# DSF2 Protein DSF2 in Saccharomyces cerevisiae

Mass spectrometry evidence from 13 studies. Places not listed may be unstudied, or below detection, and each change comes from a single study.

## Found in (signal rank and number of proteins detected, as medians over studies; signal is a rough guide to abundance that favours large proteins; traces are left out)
* cultured cells | no. 2200 of 3700 (5 studies, 1900 to 2600)

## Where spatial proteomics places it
* cytosol | yeast cells

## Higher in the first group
* 2 h recovery vs YPE growth, wild type [Saccharomyces cerevisiae cells]: 1.6× (n=3)

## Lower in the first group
* Zeocin vs untreated, in wild-type cells [chromatin fraction of alpha-factor G1-arrested Saccharomyces cerevisiae cells]: 1.3× (n=3)
* Zeocin vs untreated, in arp8 deletion cells [whole-cell extract of alpha-factor G1-arrested Saccharomyces cerevisiae cells]: 1.5× (n=3)
* desiccated and rehydrated soluble fraction vs total lysate [clarified lysate of Saccharomyces cerevisiae BY4742 cells from log-phase culture]: 1.8× (n=3)

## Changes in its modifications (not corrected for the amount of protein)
* S132 phosphorylation (P38213): nitrogen starvation vs exponential growth, wild type [Saccharomyces cerevisiae wild-type cells grown in synthetic dextrose complete medium]: 1.5× lower (n=6)
* S132 phosphorylation (P38213): starvation vs exponential growth [Saccharomyces cerevisiae BY4741 cells]: 3.7× higher (n=2)
* S205 phosphorylation (P38213): rapamycin for 1 h vs untreated, in npr1 deletion cells [Saccharomyces cerevisiae cells grown in synthetic dextrose complete medium]: 1.6× higher (n=3)
* S249 phosphorylation (P38213): rim15 deletion vs wild type, both treated with rapamycin for 1 h [Saccharomyces cerevisiae cells grown in synthetic dextrose complete medium]: 3.6× lower (n=3)
* S249 phosphorylation (P38213): rapamycin for 1 h vs untreated, in npr1 deletion cells [Saccharomyces cerevisiae cells grown in synthetic dextrose complete medium]: 1.8× higher (n=3)
* S285 phosphorylation (P38213): nitrogen starvation vs exponential growth, wild type [Saccharomyces cerevisiae wild-type cells grown in synthetic dextrose complete medium]: 1.6× lower (n=6)
* S323 phosphorylation (P38213): rim15 deletion vs wild type, both treated with rapamycin for 1 h [Saccharomyces cerevisiae cells grown in synthetic dextrose complete medium]: 2.9× higher (n=3)
* S323 phosphorylation (P38213): rapamycin for 1 h vs untreated, in npr1 deletion cells [Saccharomyces cerevisiae cells grown in synthetic dextrose complete medium]: 1.6× higher (n=3)
* S323 phosphorylation (P38213): nitrogen starvation vs exponential growth, wild type [Saccharomyces cerevisiae wild-type cells grown in synthetic dextrose complete medium]: 1.6× higher (n=6)
* S331 phosphorylation (P38213): starvation vs exponential growth [Saccharomyces cerevisiae BY4741 cells]: 5.4× lower (n=2)
* S371 phosphorylation (P38213): nitrogen starvation vs exponential growth, wild type [Saccharomyces cerevisiae wild-type cells grown in synthetic dextrose complete medium]: 1.7× lower (n=6)
* S391 phosphorylation (P38213): starvation vs exponential growth [Saccharomyces cerevisiae BY4741 cells]: 4.7× lower (n=2)
* S395 phosphorylation (P38213): starvation vs exponential growth [Saccharomyces cerevisiae BY4741 cells]: 10× lower (n=2)
* S423 phosphorylation (P38213): nitrogen starvation vs exponential growth, wild type [Saccharomyces cerevisiae wild-type cells grown in synthetic dextrose complete medium]: 1.8× lower (n=6)
* S424 phosphorylation (P38213): nitrogen starvation vs exponential growth, wild type [Saccharomyces cerevisiae wild-type cells grown in synthetic dextrose complete medium]: 1.8× lower (n=6)
* S424 phosphorylation (P38213): starvation vs exponential growth [Saccharomyces cerevisiae BY4741 cells]: quantified only in Exponential (n=2)
* S469 phosphorylation (P38213): PKA inhibitor vs untreated, in exponential growth [Saccharomyces cerevisiae cells grown in SD medium]: 2.7× lower (n=3)
* S469 phosphorylation (P38213): 8 days of starvation vs exponential growth, both untreated [Saccharomyces cerevisiae cells grown in SD medium]: quantified only in exponential untreated (n=3)
* S469 phosphorylation (P38213): starvation vs exponential growth [Saccharomyces cerevisiae BY4741 cells]: 27× lower (n=2)
* S504 phosphorylation (P38213): starvation vs exponential growth [Saccharomyces cerevisiae BY4741 cells]: 4.6× lower (n=2)
* T325 phosphorylation (P38213): nitrogen starvation vs exponential growth, wild type [Saccharomyces cerevisiae wild-type cells grown in synthetic dextrose complete medium]: 1.7× higher (n=6)
* T326 phosphorylation (P38213): starvation vs exponential growth [Saccharomyces cerevisiae BY4741 cells]: 1.8× lower (n=2)
* T341 phosphorylation (P38213): nitrogen starvation vs exponential growth, wild type [Saccharomyces cerevisiae wild-type cells grown in synthetic dextrose complete medium]: 1.8× lower (n=6)